Sus scrofa COL1A2, Collagen type I alpha 2 chain

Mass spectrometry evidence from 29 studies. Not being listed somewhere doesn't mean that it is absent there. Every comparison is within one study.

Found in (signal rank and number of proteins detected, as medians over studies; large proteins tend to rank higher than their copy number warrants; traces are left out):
• longissimus dorsi muscle — rank 12 of 5100 (1 study)
• cartilage — rank 3 of 54 (1 study)
• small intestine submucosa — rank 60 of 1300 (1 study)
• breast — rank 87 of 2200 (1 study)
• pancreas — rank 150 of 6500 (2 studies, 110 to 190)
• artery — rank 93 of 2100 (1 study)
• lung — rank 190 of 4600 (1 study)
• fermented sausage (Sus scrofa with Lactococcus lactis) — rank 160 of 1900 (1 study)
• granulosa cells — rank 210 of 3100 (1 study)
• endometrium — rank 290 of 5100 (1 study)
• vocal fold — rank 200 of 1600 (1 study)
• anterior pituitary cells — rank 460 of 6400 (1 study)
• liver — rank 470 of 5600 (1 study)
• cerebrospinal fluid — rank 180 of 740 (1 study)
• skeletal muscle — rank 330 of 1900 (2 studies, 220 to 440)
• articular cartilage — rank 190 of 520 (1 study)
• lung — rank 760 of 4200 (2 studies, 570 to 950)
• lung lower lobe — rank 730 of 3200 (1 study)
• skeletal muscle — rank 390 of 780 (1 study)
• heart left ventricle — rank 830 of 3500 (1 study)
• blood plasma — rank 480 of 1000 (1 study)
• pituitary gland — rank 1300 of 6400 (1 study)
• lung upper lobe — rank 880 of 2900 (1 study)
• left atrium — rank 1500 of 5200 (1 study)
• right ventricle — rank 1600 of 5000 (1 study)
• right atrium — rank 1700 of 5200 (1 study)
• kidney — rank 1900 of 3300 (1 study)
• left ventricle — rank 2300 of 5000 (1 study)

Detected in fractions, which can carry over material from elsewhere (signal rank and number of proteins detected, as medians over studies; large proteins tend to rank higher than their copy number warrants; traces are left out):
• breast, decellularized extracellular matrix — rank 5 of 1300 (1 study)
• adrenal cortex, extracellular matrix — rank 2 of 72 (1 study)
• artery, decellularized extracellular matrix — rank 16 of 2400 (1 study)
• skin, decellularized extracellular matrix — rank 4 of 22 (1 study)
• small intestine, extracellular matrix — rank 38 of 700 (1 study)
• stomach, extracellular matrix — rank 41 of 560 (1 study)

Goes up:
• abdominal sepsis with early APRV vs sham laparotomy — blood plasma of female Yorkshire pigs depleted of abundant proteins, 36 h into the experiment — 1.8× (n=4)

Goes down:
• 240 days vs 60 days of age — backfat of Ningxiang barrow pigs — 1.6× (n=3)
• 6 months vs 0 months old, small-body Lijiang pigs — longissimus dorsi muscle of small-body Lijiang pigs — 13× (n=3)